Title: VAPA (VAMP associated protein A) in Chlorocebus sabaeus [A0A0D9RY89]

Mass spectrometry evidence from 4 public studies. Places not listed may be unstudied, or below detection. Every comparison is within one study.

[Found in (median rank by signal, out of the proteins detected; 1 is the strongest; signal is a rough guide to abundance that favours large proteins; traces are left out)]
• COS-7 cells	no. 740 of 7900 (1 study)
• Vero E6 cells (Chlorocebus sabaeus with Severe acute respiratory syndrome coronavirus 2)	no. 850 of 4400 (3 studies, 420 to 1600)
• Vero E6 cells	no. 1100 of 5100 (2 studies, 680 to 1600)